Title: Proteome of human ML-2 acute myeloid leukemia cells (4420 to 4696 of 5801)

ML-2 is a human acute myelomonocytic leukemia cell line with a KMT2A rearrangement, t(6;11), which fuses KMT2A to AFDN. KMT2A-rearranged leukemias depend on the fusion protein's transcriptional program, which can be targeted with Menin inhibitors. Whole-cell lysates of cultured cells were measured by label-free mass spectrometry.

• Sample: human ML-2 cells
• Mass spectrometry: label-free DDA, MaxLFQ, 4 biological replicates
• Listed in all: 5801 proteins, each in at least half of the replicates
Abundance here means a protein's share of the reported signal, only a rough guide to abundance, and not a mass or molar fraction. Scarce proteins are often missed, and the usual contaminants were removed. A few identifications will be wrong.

4420. METTL14, N(6)-adenosine-methyltransferase non-catalytic subunit METTL14 [Q9HCE5]	12 ppm
4421. VMP1, Vacuole membrane protein 1 [Q96GC9]	12 ppm
4422. POLG2, DNA polymerase subunit gamma-2 [Q9UHN1]	12 ppm
4423. IAH1, Isoamyl acetate-hydrolyzing esterase 1 homolog [Q2TAA2]	12 ppm
4424. ZFAND6, AN1-type zinc finger protein 6 [Q6FIF0]	12 ppm
4425. NT5C3A, Cytosolic 5'-nucleotidase 3A [Q9H0P0]	12 ppm
4426. ADO, 2-aminoethanethiol dioxygenase [Q96SZ5]	12 ppm
4427. NPC1, NPC intracellular cholesterol transporter 1 [O15118]	12 ppm
4428. CASP6, Caspase-6 [P55212]	12 ppm
4429. NKTR, NK-tumor recognition protein [P30414]	12 ppm
4430. NSRP1, Nuclear speckle splicing regulatory protein 1 [Q9H0G5]	12 ppm
4431. VRK3, Serine/threonine-protein kinase VRK3 [Q8IV63]	12 ppm
4432. TOP3A, DNA topoisomerase 3-alpha [Q13472]	12 ppm
4433. NDUFA7, NADH dehydrogenase [ubiquinone] 1 alpha subcomplex subunit 7 [O95182]	12 ppm
4434. SYNJ2BP, Synaptojanin-2-binding protein [P57105]	12 ppm
4435. CCNDBP1, Cyclin-D1-binding protein 1 [O95273]	12 ppm
4436. DDHD1, Phospholipase DDHD1 [Q8NEL9]	12 ppm, found in 2 of 4
4437. GCC2, GRIP and coiled-coil domain-containing protein 2 [Q8IWJ2]	12 ppm, found in 3 of 4
4438. MTIF2, Translation initiation factor IF-2, mitochondrial [P46199]	12 ppm
4439. LRCH1, Leucine-rich repeat and calponin homology domain-containing protein 1 [Q9Y2L9]	12 ppm
4440. APOL2, Apolipoprotein L2 [Q9BQE5]	12 ppm
4441. MTMR14, Phosphatidylinositol-3,5-bisphosphate 3-phosphatase MTMR14 [Q8NCE2]	12 ppm
4442. AVL9, Late secretory pathway protein AVL9 homolog [Q8NBF6]	12 ppm
4443. TPMT, Thiopurine S-methyltransferase [P51580]	12 ppm
4444. ECD, Protein ecdysoneless homolog [O95905]	12 ppm
4445. BRMS1, Breast cancer metastasis-suppressor 1 [Q9HCU9]	12 ppm
4446. WDR62, WD repeat-containing protein 62 [O43379]	12 ppm
4447. MMTAG2, Multiple myeloma tumor-associated protein 2 [Q9BU76]	12 ppm
4448. ELP5, Elongator complex protein 5 [Q8TE02]	12 ppm
4449. CTBS, Di-N-acetylchitobiase [Q01459]	12 ppm
4450. ITM2B, Integral membrane protein 2B [Q9Y287]	12 ppm
4451. FAM120B, Constitutive coactivator of peroxisome proliferator-activated receptor gamma [Q96EK7]	12 ppm
4452. LCMT1, Leucine carboxyl methyltransferase 1 [Q9UIC8]	12 ppm
4453. RINT1, RAD50-interacting protein 1 [Q6NUQ1]	12 ppm
4454. NSMCE4A, Non-structural maintenance of chromosomes element 4 homolog A [Q9NXX6]	12 ppm
4455. LDLR, Low-density lipoprotein receptor [P01130]	12 ppm
4456. ALG2, Alpha-1,3/1,6-mannosyltransferase ALG2 [Q9H553]	12 ppm
4457. PTPRE, Receptor-type tyrosine-protein phosphatase epsilon [P23469]	12 ppm
4458. RAB33A, Ras-related protein Rab-33A [Q14088]	12 ppm
4459. LYRM4, LYR motif-containing protein 4 [Q9HD34]	12 ppm
4460. SMDT1, Essential MCU regulator, mitochondrial [Q9H4I9]	12 ppm
4461. C17orf75, Protein Njmu-R1 [Q9HAS0]	12 ppm
4462. IGFBP7, Insulin-like growth factor-binding protein 7 [Q16270]	12 ppm
4463. NSMAF, Protein FAN [Q92636]	12 ppm
4464. WDR6, tRNA (34-2'-O)-methyltransferase regulator WDR6 [Q9NNW5]	12 ppm
4465. BUD13, BUD13 homolog [Q9BRD0]	12 ppm
4466. HSD17B7, 3-keto-steroid reductase/17-beta-hydroxysteroid dehydrogenase 7 [P56937]	12 ppm
4467. SINHCAF, SIN3-HDAC complex-associated factor [Q9NP50]	12 ppm
4468. PSTPIP1, Proline-serine-threonine phosphatase-interacting protein 1 [O43586]	12 ppm
4469. SLC12A9, Solute carrier family 12 member 9 [Q9BXP2]	12 ppm
4470. TRADD, Tumor necrosis factor receptor type 1-associated DEATH domain protein [Q15628]	12 ppm
4471. MTRR, Methionine synthase reductase [Q9UBK8]	12 ppm
4472. MED24, Mediator of RNA polymerase II transcription subunit 24 [O75448]	12 ppm
4473. GATB, Glutamyl-tRNA(Gln) amidotransferase subunit B, mitochondrial [O75879]	12 ppm
4474. RIOK2, Serine/threonine-protein kinase RIO2 [Q9BVS4]	12 ppm
4475. ARMCX3, Armadillo repeat-containing X-linked protein 3 [Q9UH62]	12 ppm
4476. FCGR2A, Low affinity immunoglobulin gamma Fc region receptor II-a [P12318]	12 ppm
4477. RAPGEF6, Rap guanine nucleotide exchange factor 6 [Q8TEU7]	12 ppm
4478. UIMC1, BRCA1-A complex subunit RAP80 [Q96RL1]	12 ppm
4479. SLC20A1, Sodium-dependent phosphate transporter 1 [Q8WUM9]	12 ppm, found in 3 of 4
4480. ZNF460, Zinc finger protein 460 [Q14592]	12 ppm
4481. BCKDK, Branched-chain alpha-ketoacid dehydrogenase kinase [O14874]	12 ppm
4482. ARID4A, AT-rich interactive domain-containing protein 4A [P29374]	12 ppm
4483. SMARCAL1, SWI/SNF-related matrix-associated actin-dependent regulator of chromatin subfamily A-like protein 1 [Q9NZC9]	12 ppm
4484. KIF18B, Kinesin-like protein KIF18B [Q86Y91]	12 ppm
4485. GALM, Galactose mutarotase [Q96C23]	12 ppm
4486. SKA1, SKA complex subunit 1 [Q96BD8]	11 ppm
4487. ANKZF1, tRNA endonuclease ANKZF1 [Q9H8Y5]	11 ppm
4488. USF1, Upstream stimulatory factor 1 [P22415]	11 ppm
4489. TTC19, Tetratricopeptide repeat protein 19, mitochondrial [Q6DKK2]	11 ppm
4490. VPS37A, Vacuolar protein sorting-associated protein 37A [Q8NEZ2]	11 ppm
4491. PAK1, Serine/threonine-protein kinase PAK 1 [Q13153]	11 ppm, found in 3 of 4
4492. MED27, Mediator of RNA polymerase II transcription subunit 27 [Q6P2C8]	11 ppm
4493. CRK, Adapter molecule crk [P46108]	11 ppm
4494. ALG13, UDP-N-acetylglucosamine transferase subunit ALG13 [Q9NP73]	11 ppm
4495. WDR81, WD repeat-containing protein 81 [Q562E7]	11 ppm
4496. VPS8, Vacuolar protein sorting-associated protein 8 homolog [Q8N3P4]	11 ppm
4497. LIN7C, Protein lin-7 homolog C [Q9NUP9]	11 ppm
4498. ELP6, Elongator complex protein 6 [Q0PNE2]	11 ppm
4499. MRM3, rRNA methyltransferase 3, mitochondrial [Q9HC36]	11 ppm
4500. JMJD1C, Probable JmjC domain-containing histone demethylation protein 2C [Q15652]	11 ppm
4501. UBE2R2, Ubiquitin-conjugating enzyme E2 R2 [Q712K3]	11 ppm, found in 3 of 4
4502. IRF2BPL, Probable E3 ubiquitin-protein ligase IRF2BPL [Q9H1B7]	11 ppm
4503. MARCHF5, E3 ubiquitin-protein ligase MARCHF5 [Q9NX47]	11 ppm
4504. ZNF761, Zinc finger protein 761 [Q86XN6]	11 ppm
4505. EHBP1L1, EH domain-binding protein 1-like protein 1 [Q8N3D4]	11 ppm
4506. NUDT16, U8 snoRNA-decapping enzyme [Q96DE0]	11 ppm
4507. LAGE3, EKC/KEOPS complex subunit LAGE3 [Q14657]	11 ppm
4508. AKAP13, A-kinase anchor protein 13 [Q12802]	11 ppm
4509. TAF10, Transcription initiation factor TFIID subunit 10 [Q12962]	11 ppm
4510. INTS12, Integrator complex subunit 12 [Q96CB8]	11 ppm
4511. AOAH, Acyloxyacyl hydrolase [P28039]	11 ppm
4512. CENPM, Centromere protein M [Q9NSP4]	11 ppm
4513. SELENOH, Selenoprotein H [Q8IZQ5]	11 ppm
4514. CYRIA, CYFIP-related Rac1 interactor A [Q9H0Q0]	11 ppm
4515. YES1, Tyrosine-protein kinase Yes [P07947]	11 ppm
4516. NKAP, NF-kappa-B-activating protein [Q8N5F7]	11 ppm
4517. ZNF384, Zinc finger protein 384 [Q8TF68]	11 ppm
4518. TMEM68, DGAT1/2-independent enzyme synthesizing storage lipids [Q96MH6]	11 ppm
4519. BLOC1S1, Biogenesis of lysosome-related organelles complex 1 subunit 1 [P78537]	11 ppm
4520. MED20, Mediator of RNA polymerase II transcription subunit 20 [Q9H944]	11 ppm
4521. CDCA2, Cell division cycle-associated protein 2 [Q69YH5]	11 ppm
4522. NAA35, N-alpha-acetyltransferase 35, NatC auxiliary subunit [Q5VZE5]	11 ppm
4523. NFYB, Nuclear transcription factor Y subunit beta [P25208]	11 ppm
4524. RBM15B, Putative RNA-binding protein 15B [Q8NDT2]	11 ppm, found in 3 of 4
4525. SIRT6, NAD-dependent protein deacylase sirtuin-6 [Q8N6T7]	11 ppm
4526. THBS4, Thrombospondin-4 [P35443]	11 ppm
4527. NSL1, Kinetochore-associated protein NSL1 homolog [Q96IY1]	11 ppm
4528. SLC17A5, Sialin [Q9NRA2]	11 ppm
4529. DERPC, Decreased expression in renal and prostate cancer protein [P0CG12]	11 ppm
4530. ANTXR2, Anthrax toxin receptor 2 [P58335]	11 ppm, found in 3 of 4
4531. USE1, Vesicle transport protein USE1 [Q9NZ43]	11 ppm
4532. TNIP1, TNFAIP3-interacting protein 1 [Q15025]	11 ppm
4533. FGFR1OP2, FGFR1 oncogene partner 2 [Q9NVK5]	11 ppm
4534. TCF20, Transcription factor 20 [Q9UGU0]	11 ppm, found in 3 of 4
4535. MIEN1, Migration and invasion enhancer 1 [Q9BRT3]	11 ppm
4536. ALKBH2, DNA oxidative demethylase ALKBH2 [Q6NS38]	11 ppm, found in 2 of 4
4537. GCC1, GRIP and coiled-coil domain-containing protein 1 [Q96CN9]	11 ppm
4538. WDR7, WD repeat-containing protein 7 [Q9Y4E6]	11 ppm
4539. EARS2, Nondiscriminating glutamyl-tRNA synthetase EARS2, mitochondrial [Q5JPH6]	11 ppm
4540. TJAP1, Tight junction-associated protein 1 [Q5JTD0]	11 ppm
4541. CNOT7, CCR4-NOT transcription complex subunit 7 [Q9UIV1]	11 ppm
4542. GPX7, Glutathione peroxidase 7 [Q96SL4]	11 ppm
4543. RUNX2, Runt-related transcription factor 2 [Q13950]	11 ppm
4544. TAMM41, Phosphatidate cytidylyltransferase, mitochondrial [Q96BW9]	11 ppm
4545. B3GALT6, Beta-1,3-galactosyltransferase 6 [Q96L58]	11 ppm
4546. FNDC3A, Fibronectin type-III domain-containing protein 3A [Q9Y2H6]	11 ppm
4547. UBE2B, Ubiquitin-conjugating enzyme E2 B [P63146]	11 ppm
4548. ARID4B, AT-rich interactive domain-containing protein 4B [Q4LE39]	11 ppm
4549. SETDB1, Histone-lysine N-methyltransferase SETDB1 [Q15047]	11 ppm
4550. DENND4C, DENN domain-containing protein 4C [Q5VZ89]	11 ppm
4551. CHST14, Carbohydrate sulfotransferase 14 [Q8NCH0]	11 ppm
4552. SNIP1, Smad nuclear-interacting protein 1 [Q8TAD8]	11 ppm, found in 3 of 4
4553. SASS6, Spindle assembly abnormal protein 6 homolog [Q6UVJ0]	11 ppm
4554. BARD1, BRCA1-associated RING domain protein 1 [Q99728]	11 ppm
4555. TTC38, Tetratricopeptide repeat protein 38 [Q5R3I4]	11 ppm
4556. VRK2, Serine/threonine-protein kinase VRK2 [Q86Y07]	11 ppm
4557. IL1RAP, Interleukin-1 receptor accessory protein [Q9NPH3]	11 ppm
4558. TSSC4, U5 small nuclear ribonucleoprotein TSSC4 [Q9Y5U2]	11 ppm
4559. FOSL2, Fos-related antigen 2 [P15408]	11 ppm
4560. DGAT1, Diacylglycerol O-acyltransferase 1 [O75907]	11 ppm, found in 3 of 4
4561. PDK1, [Pyruvate dehydrogenase (acetyl-transferring)] kinase isozyme 1, mitochondrial [Q15118]	11 ppm
4562. DCAKD, Dephospho-CoA kinase domain-containing protein [Q8WVC6]	11 ppm
4563. CEP128, Centrosomal protein of 128 kDa [Q6ZU80]	11 ppm, found in 3 of 4
4564. RWDD1, RWD domain-containing protein 1 [Q9H446]	11 ppm, found in 3 of 4
4565. ZNHIT2, Zinc finger HIT domain-containing protein 2 [Q9UHR6]	11 ppm
4566. PIK3CB, Phosphatidylinositol 4,5-bisphosphate 3-kinase catalytic subunit beta isoform [P42338]	11 ppm
4567. BLOC1S3, Biogenesis of lysosome-related organelles complex 1 subunit 3 [Q6QNY0]	11 ppm
4568. DPY19L1, Protein C-mannosyl-transferase DPY19L1 [Q2PZI1]	11 ppm
4569. CAMKK2, Calcium/calmodulin-dependent protein kinase kinase 2 [Q96RR4]	11 ppm
4570. ZFAND1, AN1-type zinc finger protein 1 [Q8TCF1]	11 ppm
4571. EMB, Embigin [Q6PCB8]	11 ppm
4572. SPDL1, Protein Spindly [Q96EA4]	11 ppm
4573. SIRT1, NAD-dependent protein deacetylase sirtuin-1 [Q96EB6]	11 ppm
4574. MKKS, Alternative protein MKKS [Q9HB66]	11 ppm
4575. PHF2, Lysine-specific demethylase PHF2 [O75151]	11 ppm
4576. ASF1A, Histone chaperone ASF1A [Q9Y294]	11 ppm
4577. STK3, Serine/threonine-protein kinase 3 [Q13188]	11 ppm
4578. RAB3C, Ras-related protein Rab-3C [Q96E17]	11 ppm
4579. CARD19, Caspase recruitment domain-containing protein 19 [Q96LW7]	11 ppm
4580. MRTFA, Myocardin-related transcription factor A [Q969V6]	11 ppm
4581. DNAJC1, DnaJ homolog subfamily C member 1 [Q96KC8]	11 ppm
4582. GRK6, G protein-coupled receptor kinase 6 [P43250]	11 ppm
4583. POLE2, DNA polymerase epsilon subunit 2 [P56282]	11 ppm
4584. UBE2H, Ubiquitin-conjugating enzyme E2 H [P62256]	11 ppm
4585. ATP11A, Phospholipid-transporting ATPase IH [P98196]	11 ppm
4586. KDM2B, Lysine-specific demethylase 2B [Q8NHM5]	11 ppm
4587. ACOT11, Acyl-coenzyme A thioesterase 11 [Q8WXI4]	11 ppm
4588. APOO, MICOS complex subunit MIC26 [Q9BUR5]	11 ppm, found in 3 of 4
4589. SRPK2, SRSF protein kinase 2 [P78362]	11 ppm
4590. LRRC57, Leucine-rich repeat-containing protein 57 [Q8N9N7]	11 ppm
4591. CHEK1, Serine/threonine-protein kinase Chk1 [O14757]	11 ppm
4592. FNBP4, Formin-binding protein 4 [Q8N3X1]	11 ppm
4593. CC2D1B, Coiled-coil and C2 domain-containing protein 1B [Q5T0F9]	11 ppm
4594. FAAP100, Fanconi anemia core complex-associated protein 100 [Q0VG06]	11 ppm
4595. MZT1, Mitotic-spindle organizing protein 1 [Q08AG7]	11 ppm
4596. TMEM201, Transmembrane protein 201 [Q5SNT2]	11 ppm
4597. WEE1, Wee1-like protein kinase [P30291]	11 ppm
4598. RNF169, E3 ubiquitin-protein ligase RNF169 [Q8NCN4]	10 ppm
4599. CRAT, Carnitine O-acetyltransferase [P43155]	10 ppm
4600. ATG5, Autophagy protein 5 [Q9H1Y0]	10 ppm
4601. PIGU, GPI-anchor transamidase component PIGU [Q9H490]	10 ppm, found in 3 of 4
4602. TAF9, Transcription initiation factor TFIID subunit 9 [Q16594]	10 ppm
4603. TRAPPC1, Trafficking protein particle complex subunit 1 [Q9Y5R8]	10 ppm
4604. NRF1, Nuclear respiratory factor 1 [Q16656]	10 ppm
4605. DYM, Dymeclin [Q7RTS9]	10 ppm
4606. MED29, Mediator of RNA polymerase II transcription subunit 29 [Q9NX70]	10 ppm
4607. SMIM12, Small integral membrane protein 12 [Q96EX1]	10 ppm, found in 3 of 4
4608. UFSP2, Ufm1-specific protease 2 [Q9NUQ7]	10 ppm
4609. ENAH, Protein enabled homolog [Q8N8S7]	10 ppm
4610. POLB, DNA polymerase beta [P06746]	10 ppm
4611. PEX16, Peroxisomal membrane protein PEX16 [Q9Y5Y5]	10 ppm
4612. MGME1, Mitochondrial genome maintenance exonuclease 1 [Q9BQP7]	10 ppm
4613. COA4, Cytochrome c oxidase assembly factor 4 homolog, mitochondrial [Q9NYJ1]	10 ppm
4614. HSPA2, Heat shock-related 70 kDa protein 2 [P54652]	10 ppm, found in 3 of 4
4615. DTNBP1, Dysbindin [Q96EV8]	10 ppm
4616. CCDC59, Thyroid transcription factor 1-associated protein 26 [Q9P031]	10 ppm
4617. ZNF428, Zinc finger protein 428 [Q96B54]	10 ppm
4618. ERI3, ERI1 exoribonuclease 3 [O43414]	10 ppm
4619. RRP36, Ribosomal RNA processing protein 36 homolog [Q96EU6]	10 ppm
4620. SGPL1, Sphingosine-1-phosphate lyase 1 [O95470]	10 ppm
4621. ATP13A3, Polyamine-transporting ATPase 13A3 [Q9H7F0]	10 ppm
4622. TAF5, Transcription initiation factor TFIID subunit 5 [Q15542]	10 ppm
4623. ANKMY2, Ankyrin repeat and MYND domain-containing protein 2 [Q8IV38]	10 ppm
4624. THG1L, Probable tRNA(His) guanylyltransferase [Q9NWX6]	10 ppm
4625. CAPN12, Calpain-12 [Q6ZSI9]	10 ppm
4626. EVL, Ena/VASP-like protein [Q9UI08]	10 ppm
4627. FDX1, Adrenodoxin, mitochondrial [P10109]	10 ppm
4628. TGFB1, Transforming growth factor beta-1 proprotein [P01137]	10 ppm
4629. NFATC2IP, NFATC2-interacting protein [Q8NCF5]	10 ppm, found in 3 of 4
4630. SCD, Stearoyl-CoA desaturase [O00767]	10 ppm
4631. STX6, Syntaxin-6 [O43752]	10 ppm
4632. FTSJ1, tRNA (cytidine(32)/guanosine(34)-2'-O)-methyltransferase [Q9UET6]	10 ppm
4633. OSTM1, Osteopetrosis-associated transmembrane protein 1 [Q86WC4]	10 ppm
4634. TMEM65, Transmembrane protein 65 [Q6PI78]	10 ppm
4635. MCRS1, Microspherule protein 1 [Q96EZ8]	10 ppm, found in 3 of 4
4636. CEP85, Centrosomal protein of 85 kDa [Q6P2H3]	10 ppm
4637. ABHD17B, Alpha/beta hydrolase domain-containing protein 17B [Q5VST6]	10 ppm
4638. PRPF18, Pre-mRNA-splicing factor 18 [Q99633]	10 ppm
4639. YY1AP1, YY1-associated protein 1 [Q9H869]	10 ppm
4640. SEC11C, Signal peptidase complex catalytic subunit SEC11C [Q9BY50]	10 ppm
4641. ASRGL1, Isoaspartyl peptidase/L-asparaginase [Q7L266]	10 ppm
4642. NFX1, Transcriptional repressor NF-X1 [Q12986]	10 ppm
4643. PCBP3, Poly(rC)-binding protein 3 [P57721]	10 ppm
4644. MTG1, Mitochondrial ribosome-associated GTPase 1 [Q9BT17]	10 ppm
4645. AGO1, Protein argonaute-1 [Q9UL18]	10 ppm
4646. MLST8, Target of rapamycin complex subunit LST8 [Q9BVC4]	10 ppm
4647. GOLGA7, Golgin subfamily A member 7 [Q7Z5G4]	10 ppm
4648. POLR2L, DNA-directed RNA polymerases I, II, and III subunit RPABC5 [P62875]	10 ppm
4649. FASTKD1, FAST kinase domain-containing protein 1, mitochondrial [Q53R41]	10 ppm
4650. URI1, Unconventional prefoldin RPB5 interactor 1 [O94763]	10 ppm
4651. GGPS1, Geranylgeranyl pyrophosphate synthase [O95749]	10 ppm
4652. SPNS1, Protein spinster homolog 1 [Q9H2V7]	10 ppm
4653. GTSE1, G2 and S phase-expressed protein 1 [Q9NYZ3]	10 ppm
4654. RCOR3, REST corepressor 3 [Q9P2K3]	9.9 ppm
4655. ACOX3, Peroxisomal acyl-coenzyme A oxidase 3 [O15254]	9.9 ppm
4656. PCGF6, Polycomb group RING finger protein 6 [Q9BYE7]	9.9 ppm, found in 3 of 4
4657. HTRA2, Serine protease HTRA2, mitochondrial [O43464]	9.9 ppm
4658. TRIM14, Tripartite motif-containing protein 14 [Q14142]	9.9 ppm
4659. DNAAF10, Dynein axonemal assembly factor 10 [Q96MX6]	9.9 ppm
4660. TXNL4A, Thioredoxin-like protein 4A [P83876]	9.9 ppm
4661. PYROXD1, Pyridine nucleotide-disulfide oxidoreductase domain-containing protein 1 [Q8WU10]	9.9 ppm
4662. TYW1/TYW1B, S-adenosyl-L-methionine-dependent tRNA 4-demethylwyosine synthase TYW1 [Q9NV66]	9.9 ppm
4663. NAF1, H/ACA ribonucleoprotein complex non-core subunit NAF1 [Q96HR8]	9.9 ppm
4664. NDUFB1, NADH dehydrogenase [ubiquinone] 1 beta subcomplex subunit 1 [O75438]	9.9 ppm
4665. HAUS3, HAUS augmin-like complex subunit 3 [Q68CZ6]	9.9 ppm
4666. RBM45, RNA-binding protein 45 [Q8IUH3]	9.9 ppm
4667. TPM1, Tropomyosin alpha-1 chain [P09493]	9.9 ppm, found in 3 of 4
4668. SLC67A1, Solute carrier family 67 member A1 [Q96BI1]	9.8 ppm
4669. ATF7, Cyclic AMP-dependent transcription factor ATF-7 [P17544]	9.8 ppm
4670. HERC1, Probable E3 ubiquitin-protein ligase HERC1 [Q15751]	9.8 ppm
4671. NCKIPSD, NCK-interacting protein with SH3 domain [Q9NZQ3]	9.8 ppm
4672. NCOA4, Nuclear receptor coactivator 4 [Q13772]	9.8 ppm
4673. DAXX, Death domain-associated protein 6 [Q9UER7]	9.8 ppm
4674. NFXL1, NF-X1-type zinc finger protein NFXL1 [Q6ZNB6]	9.7 ppm
4675. INPP5B, Type II inositol 1,4,5-trisphosphate 5-phosphatase [P32019]	9.7 ppm, found in 3 of 4
4676. CXCR4, C-X-C chemokine receptor type 4 [P61073]	9.7 ppm
4677. CDC20, Cell division cycle protein 20 homolog [Q12834]	9.7 ppm
4678. ZNF644, Zinc finger protein 644 [Q9H582]	9.7 ppm, found in 3 of 4
4679. MRPL33, Large ribosomal subunit protein bL33m [O75394]	9.7 ppm
4680. LAMP5, Lysosome-associated membrane glycoprotein 5 [Q9UJQ1]	9.7 ppm
4681. ARFGAP3, ADP-ribosylation factor GTPase-activating protein 3 [Q9NP61]	9.7 ppm
4682. ISCA2, Iron-sulfur cluster assembly 2 homolog, mitochondrial [Q86U28]	9.7 ppm
4683. EIF4ENIF1, Eukaryotic translation initiation factor 4E transporter [Q9NRA8]	9.7 ppm
4684. AP5Z1, AP-5 complex subunit zeta-1 [O43299]	9.6 ppm
4685. CREB1/CREM, Cyclic AMP-responsive element-binding protein 1 [P16220]	9.6 ppm
4686. ARL6IP6, ADP-ribosylation factor-like protein 6-interacting protein 6 [Q8N6S5]	9.6 ppm
4687. TIMM29, Mitochondrial import inner membrane translocase subunit Tim29 [Q9BSF4]	9.6 ppm
4688. TRIM27, Zinc finger protein RFP [P14373]	9.6 ppm
4689. CCDC82, Coiled-coil domain-containing protein 82 [Q8N4S0]	9.6 ppm, found in 3 of 4
4690. FUT4, Alpha-(1,3)-fucosyltransferase 4 [P22083]	9.6 ppm
4691. ZNF609, Zinc finger protein 609 [O15014]	9.6 ppm
4692. NDUFB8, NADH dehydrogenase [ubiquinone] 1 beta subcomplex subunit 8, mitochondrial [O95169]	9.6 ppm
4693. SMAP2, Stromal membrane-associated protein 2 [Q8WU79]	9.6 ppm
4694. UBE3B, Ubiquitin-protein ligase E3B [Q7Z3V4]	9.6 ppm
4695. YJU2, Splicing factor YJU2 [Q9BW85]	9.6 ppm
4696. PAIP2, Polyadenylate-binding protein-interacting protein 2 [Q9BPZ3]	9.6 ppm, found in 2 of 4